== LOC100283655 60S ribosomal protein L13a-1 in Zea mays ==

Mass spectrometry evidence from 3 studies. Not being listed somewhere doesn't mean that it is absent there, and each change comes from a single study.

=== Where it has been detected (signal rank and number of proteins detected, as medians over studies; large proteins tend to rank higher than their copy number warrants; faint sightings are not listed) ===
  root [rank 760 of 1600 (2 studies, 400 to 1100)]
  leaf [rank 1000 of 1700 (1 study)]

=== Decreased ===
  leaves of drought-sensitive popcorn inbred line L61 (Zea mays var. everta); water stress vs well-watered: 2.7x (n=3)